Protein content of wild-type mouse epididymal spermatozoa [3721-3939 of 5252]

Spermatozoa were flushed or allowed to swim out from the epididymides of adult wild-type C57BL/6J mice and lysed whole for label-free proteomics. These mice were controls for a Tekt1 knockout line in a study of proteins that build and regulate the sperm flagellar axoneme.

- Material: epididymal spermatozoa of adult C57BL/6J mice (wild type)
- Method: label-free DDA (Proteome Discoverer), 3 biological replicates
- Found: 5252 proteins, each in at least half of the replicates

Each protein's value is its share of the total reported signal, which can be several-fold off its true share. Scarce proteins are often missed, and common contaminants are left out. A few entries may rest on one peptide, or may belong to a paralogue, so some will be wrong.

- Ubap2l Ubiquitin-associated protein 2-like  2.4 ppm
- Atp6v0d2 V-type proton ATPase subunit d 2  2.4 ppm
- Septin12 Septin 12  2.4 ppm
- Thoc2l THO complex subunit 2  2.4 ppm
- Saa4 Serum amyloid A-4 protein  2.4 ppm
- FAM120A Constitutive coactivator of PPAR-gamma-like protein 1  2.4 ppm
- Mtr Methionine synthase  2.4 ppm
- Shq1 Protein SHQ1 homolog  2.4 ppm
- Vps29 Vacuolar protein sorting-associated protein 29  2.4 ppm
- Tspan8 Tetraspanin-8  2.4 ppm
- Garin2 Golgi-associated RAB2 interactor protein 2  2.4 ppm
- Sra1 Steroid receptor RNA activator 1  2.4 ppm
- Ptprc Receptor-type tyrosine-protein phosphatase C  2.4 ppm
- Ube2b Ubiquitin-conjugating enzyme E2 B  2.4 ppm
- Cds2 Phosphatidate cytidylyltransferase 2  2.4 ppm
- 1700009N14Rik GTP-binding nuclear protein Ran  2.4 ppm
- Dhcr7 7-dehydrocholesterol reductase  2.4 ppm
- Tex51 Testis expressed 51  2.4 ppm
- Mgat1 Alpha-1,3-mannosyl-glycoprotein 2-beta-N-acetylglucosaminyltransferase  2.4 ppm
- Gng12 Guanine nucleotide-binding protein subunit gamma  2.4 ppm
- Ttn Titin  2.3 ppm
- Acbd5 Acyl-CoA-binding domain-containing protein 5  2.3 ppm
- Emc6 ER membrane protein complex subunit 6  2.3 ppm
- Grb2 Growth factor receptor-bound protein 2  2.3 ppm
- Prnp Major prion protein  2.3 ppm
- Spink1 Serine protease inhibitor Kazal-type 1  2.3 ppm
- Spata6 Spermatogenesis-associated protein 6  2.3 ppm
- Arfgap2 ADP-ribosylation factor GTPase-activating protein 2  2.3 ppm
- Ilf2 Interleukin enhancer-binding factor 2  2.3 ppm
- Cetn4 Centrin-4  2.3 ppm
- Ttc16 Tetratricopeptide repeat domain 16  2.3 ppm
- Soat1 Sterol O-acyltransferase 1  2.3 ppm
- Pex11b Peroxisomal membrane protein 11B  2.3 ppm
- Atxn2l Ataxin-2-like protein  2.3 ppm
- Bcl2l13 Bcl-2-like protein 13  2.3 ppm
- Sparc SPARC  2.3 ppm
- Dnajb12 DnaJ homolog subfamily B member 12  2.3 ppm
- Oxnad1 Oxidoreductase NAD-binding domain-containing protein 1  2.3 ppm
- Pde1a Dual specificity calcium/calmodulin-dependent 3',5'-cyclic nucleotide phosphodiesterase 1A  2.3 ppm
- Tmem232 Transmembrane protein 232  2.3 ppm
- Fpgs Folylpolyglutamate synthase, mitochondrial  2.3 ppm
- Stxbp3 Syntaxin-binding protein 3  2.3 ppm
- Tbcel Tubulin-specific chaperone cofactor E-like protein  2.3 ppm
- Rab27b Ras-related protein Rab-27B  2.3 ppm
- Xpo5 Exportin-5  2.3 ppm
- Gga1 ADP-ribosylation factor-binding protein GGA1  2.3 ppm
- Ankrd52 Serine/threonine-protein phosphatase 6 regulatory ankyrin repeat subunit C  2.3 ppm
- Ciao1 Probable cytosolic iron-sulfur protein assembly protein CIAO1  2.2 ppm
- Nmi N-myc-interactor  2.2 ppm
- Cpsf2 Cleavage and polyadenylation specificity factor subunit 2  2.2 ppm
- Lamtor2 Ragulator complex protein LAMTOR2  2.2 ppm
- Serping1 Plasma protease C1 inhibitor  2.2 ppm
- Gstm4 Glutathione S-transferase Mu 4  2.2 ppm
- Sh3gl1 Endophilin-A2  2.2 ppm
- Kcnj6 G protein-activated inward rectifier potassium channel 2  2.2 ppm
- Fbln5 Fibulin 5  2.2 ppm
- Ano1 Anoctamin 1, calcium activated chloride channel  2.2 ppm
- Tmem135 Transmembrane protein 135  2.2 ppm
- Qpct Glutaminyl-peptide cyclotransferase  2.2 ppm
- Csde1 Cold shock domain-containing protein E1  2.2 ppm
- Pycard Apoptosis-associated speck-like protein containing a CARD  2.2 ppm
- Gna13 Guanine nucleotide-binding protein subunit alpha-13  2.2 ppm
- Psenen Gamma-secretase subunit PEN-2  2.2 ppm
- Adam10 Disintegrin and metalloproteinase domain-containing protein 10  2.2 ppm
- Rad21 Double-strand-break repair protein rad21 homolog  2.2 ppm
- Hax1 HCLS1-associated protein X-1  2.2 ppm
- Trip12 E3 ubiquitin-protein ligase TRIP12  2.2 ppm
- Slc35b2 Adenosine 3'-phospho 5'-phosphosulfate transporter 1  2.2 ppm
- Atp6v0a2 V-type proton ATPase 116 kDa subunit a 2  2.2 ppm
- Anks3 Ankyrin repeat and SAM domain-containing protein 3  2.2 ppm
- Edn2 Endothelin-2  2.2 ppm
- Septin11 Septin-11  2.2 ppm
- Rab32 Ras-related protein Rab-32  2.2 ppm
- Dut Deoxyuridine 5'-triphosphate nucleotidohydrolase  2.2 ppm
- Mterf2 Transcription termination factor 2, mitochondrial  2.2 ppm
- Mrpl40 Large ribosomal subunit protein mL40  2.2 ppm
- Ewsr1 Ewing sarcoma breakpoint region 1  2.2 ppm
- Oxa1l Mitochondrial inner membrane protein OXA1L  2.2 ppm
- Pi4ka Phosphatidylinositol 4-kinase alpha  2.2 ppm
- Rbm25 RNA-binding protein 25  2.2 ppm
- Dctn3 Dynactin subunit 3  2.2 ppm
- Hdgfl2 Hepatoma-derived growth factor-related protein 2  2.2 ppm
- Mrps25 Small ribosomal subunit protein mS25  2.2 ppm
- Tfrc Transferrin receptor protein 1  2.2 ppm
- Aqp1 Aquaporin-1  2.2 ppm
- Dnajc1 DnaJ homolog subfamily C member 1  2.2 ppm
- Pdk1 [Pyruvate dehydrogenase (acetyl-transferring)] kinase isozyme 1, mitochondrial  2.2 ppm
- Wwox WW domain-containing oxidoreductase  2.2 ppm
- Atp6v1c2 V-type proton ATPase subunit C  2.1 ppm
- Ankrd22 Ankyrin repeat domain-containing protein 22  2.1 ppm
- Spem3 SPEM family member 3  2.1 ppm
- Sdf2 Stromal cell-derived factor 2  2.1 ppm
- Prkra Interferon-inducible double-stranded RNA-dependent protein kinase activator A  2.1 ppm
- Plcb3 1-phosphatidylinositol 4,5-bisphosphate phosphodiesterase beta-3  2.1 ppm
- Acsf2 Medium-chain acyl-CoA ligase ACSF2, mitochondrial  2.1 ppm
- Nudcd2 NudC domain-containing protein 2  2.1 ppm
- Atp2a3 Calcium-transporting ATPase  2.1 ppm
- Cstf3 Cleavage stimulation factor subunit 3  2.1 ppm
- Cog3 Conserved oligomeric Golgi complex subunit 3  2.1 ppm
- Magea2 MAGE family member A2  2.1 ppm
- Zfp735 Zinc finger protein 735  2.1 ppm
- Afg1l AFG1-like ATPase  2.1 ppm
- Ube2d2b Ubiquitin-conjugating enzyme E2 D2B  2.1 ppm
- Prss48 Serine protease 48  2.1 ppm
- Tmf1 TATA element modulatory factor  2.1 ppm
- Mrpl47 Large ribosomal subunit protein uL29m  2.1 ppm
- Hsd17b7 3-keto-steroid reductase/17-beta-hydroxysteroid dehydrogenase 7  2.1 ppm
- Fbxl9 F-box and leucine-rich repeat protein 9  2.1 ppm
- Tmsb15l Thymosin beta 15b like  2.1 ppm
- Cpne1 Copine-1  2.1 ppm
- Abhd5 1-acylglycerol-3-phosphate O-acyltransferase ABHD5  2.1 ppm
- 1810009J06Rik RIKEN cDNA 1810009J06 gene  2.1 ppm
- Dnajc5g DnaJ heat shock protein family (Hsp40) member C5 gamma  2.1 ppm
- Fbln1 Fibulin-1  2.1 ppm
- Tom1l2 TOM1-like protein 2  2.1 ppm
- Atp2c1 Calcium-transporting ATPase  2.1 ppm
- Ndufaf3 NADH dehydrogenase [ubiquinone] 1 alpha subcomplex assembly factor 3  2.1 ppm
- Thnsl2 Threonine synthase-like 2  2.1 ppm
- Arhgef7 Rho guanine nucleotide exchange factor 7  2.1 ppm
- Ccdc91 Coiled-coil domain-containing protein 91  2.1 ppm
- Ap3m1 AP-3 complex subunit mu-1  2.1 ppm
- Mrpl51 Large ribosomal subunit protein mL51  2.1 ppm
- Mtif2 Mitochondrial translational initiation factor 2  2.1 ppm
- Selenoo Protein adenylyltransferase SelO, mitochondrial  2.1 ppm
- Mroh3 Maestro heat-like repeat family member 3  2.1 ppm
- Mettl27 Methyltransferase like 27  2.1 ppm
- Fbxo7 F-box only protein 7  2.1 ppm
- Asb9 Ankyrin repeat and SOCS box protein 9  2 ppm
- Ptpn9 Tyrosine-protein phosphatase non-receptor type 9  2 ppm
- Dgkh Diacylglycerol kinase eta  2 ppm
- Lonp2 Lon protease homolog 2, peroxisomal  2 ppm
- Rmnd5a E3 ubiquitin-protein ligase RMND5A  2 ppm
- Wdr93 WD repeat-containing protein 93  2 ppm
- Eipr1 EARP and GARP complex-interacting protein 1  2 ppm
- H2-Aa H-2 class II histocompatibility antigen, A-U alpha chain  2 ppm
- Sae1 SUMO-activating enzyme subunit 1  2 ppm
- Raly RNA-binding protein Raly  2 ppm
- Septin8 Septin  2 ppm
- Map2k1 Dual specificity mitogen-activated protein kinase kinase 1  2 ppm
- Prox1 Prospero homeobox protein 1  2 ppm
- Tubb1 Tubulin beta-1 chain  2 ppm
- Ssr3 Translocon-associated protein subunit gamma  2 ppm
- Camlg Guided entry of tail-anchored proteins factor CAMLG  2 ppm
- Nt5c2 Cytosolic purine 5'-nucleotidase  2 ppm
- Pgap2 Acyltransferase PGAP2  2 ppm
- Lpin1 Phosphatidate phosphatase LPIN1  2 ppm
- Gk5 Glycerol kinase 5  2 ppm
- Morn2 MORN repeat-containing protein 2  2 ppm
- Ankrd48 Ankyrin repeat domain 36  2 ppm
- Trmt112 Multifunctional methyltransferase subunit TRM112-like protein  2 ppm
- Sec22a Vesicle-trafficking protein SEC22a  2 ppm
- Fmo1 Flavin-containing monooxygenase 1  2 ppm
- Bin2 Bridging integrator 2  2 ppm
- Cerk Ceramide kinase  2 ppm
- Fam114a2 Protein FAM114A2  2 ppm
- Tmed1 Transmembrane emp24 domain-containing protein 1  2 ppm
- Dmac2 Distal membrane arm assembly complex 2  2 ppm
- Vps51 Vacuolar protein sorting-associated protein 51 homolog  2 ppm
- U2af2 Splicing factor U2AF 65 kDa subunit  2 ppm
- Pdcd4 Programmed cell death protein 4  2 ppm
- Tmem237 Transmembrane protein 237  2 ppm
- Gtpbp3 5-taurinomethyluridine-[tRNA] synthase subunit GTPB3, mitochondrial  2 ppm
- Fuca2 Plasma alpha-L-fucosidase  2 ppm
- Hdac9 Histone deacetylase  2 ppm
- Rpe Ribulose-phosphate 3-epimerase  1.9 ppm
- Mob1b MOB kinase activator 1B  1.9 ppm
- Alas2 5-aminolevulinate synthase, erythroid-specific, mitochondrial  1.9 ppm
- Chd5 DNA helicase  1.9 ppm
- Ctnnbl1 Beta-catenin-like protein 1  1.9 ppm
- Trim36 E3 ubiquitin-protein ligase Trim36  1.9 ppm
- Gapvd1 GTPase-activating protein and VPS9 domain-containing protein 1  1.9 ppm
- Prpf31 U4/U6 small nuclear ribonucleoprotein Prp31  1.9 ppm
- Ap3b1 AP-3 complex subunit beta-1  1.9 ppm
- Ppih Peptidyl-prolyl cis-trans isomerase H  1.9 ppm
- Rictor Rapamycin-insensitive companion of mTOR  1.9 ppm
- Igkc Immunoglobulin kappa constant  1.9 ppm
- Cog6 Conserved oligomeric Golgi complex subunit 6  1.9 ppm
- Prmt1 type I protein arginine methyltransferase  1.9 ppm
- Clec10a C-type lectin domain family 10, member A  1.9 ppm
- Fut4 Alpha-(1,3)-fucosyltransferase 4  1.9 ppm
- Slco6d1 Solute carrier organic anion transporter family, member 6d1  1.9 ppm
- Eif2b3 Translation initiation factor eIF2B subunit gamma  1.9 ppm
- Ppip5k2 Inositol hexakisphosphate and diphosphoinositol-pentakisphosphate kinase 2  1.9 ppm
- Sult1a1 Sulfotransferase  1.9 ppm
- Nop14 Nucleolar protein 14  1.9 ppm
- Fkbp11 Peptidyl-prolyl cis-trans isomerase FKBP11  1.9 ppm
- Pip4p2 Type 2 phosphatidylinositol 4,5-bisphosphate 4-phosphatase  1.9 ppm
- Puf60 Poly(U)-binding-splicing factor PUF60  1.9 ppm
- E9QMW4 Uncharacterized protein C16orf96 homolog  1.9 ppm
- Sfxn2 Sideroflexin-2  1.9 ppm
- C1galt1 Glycoprotein-N-acetylgalactosamine 3-beta-galactosyltransferase 1  1.9 ppm
- Iqca1 Dynein regulatory complex protein 11  1.9 ppm
- Itga5 Integrin alpha-5  1.9 ppm
- Nup85 Nuclear pore complex protein Nup85  1.9 ppm
- Gtpbp1 GTP-binding protein 1  1.9 ppm
- Q0VG49 Uncharacterized protein C15orf61 homolog  1.9 ppm
- Armh1 Armadillo-like helical domain containing 1  1.9 ppm
- Cdc14a Dual specificity protein phosphatase CDC14A  1.9 ppm
- Cog1 Conserved oligomeric Golgi complex subunit 1  1.9 ppm
- Smim9 Small integral membrane protein 9  1.9 ppm
- Nckap1 Nck-associated protein 1  1.9 ppm
- Fut8 Alpha-(1,6)-fucosyltransferase  1.9 ppm
- Glrx Glutaredoxin-1  1.9 ppm
- Zdhhc13 Palmitoyltransferase  1.9 ppm
- B9d2 B9 domain-containing protein 2  1.9 ppm
- Cwc15 Spliceosome-associated protein CWC15 homolog  1.9 ppm
- Snrpb2 U2 small nuclear ribonucleoprotein B''  1.8 ppm
- Prune2 Protein prune homolog 2  1.8 ppm
- Dnhd1 Dynein heavy chain domain-containing protein 1  1.8 ppm
- Lyn Tyrosine-protein kinase Lyn  1.8 ppm
- Mboat7 Membrane-bound acylglycerophosphatidylinositol O-acyltransferase MBOAT7  1.8 ppm
- Tomm5 Mitochondrial import receptor subunit TOM5 homolog  1.8 ppm
- Adck1 AarF domain-containing protein kinase 1  1.8 ppm
- Ms4a5 MS4a5 protein  1.8 ppm
- Ptrhd1 Putative peptidyl-tRNA hydrolase PTRHD1  1.8 ppm
- Eci3 Enoyl-CoA delta isomerase 3, peroxisomal  1.8 ppm
- Vps26a Vacuolar protein sorting-associated protein 26A  1.8 ppm
- Klc1 Kinesin light chain  1.8 ppm
- Clns1a Methylosome subunit pICln  1.8 ppm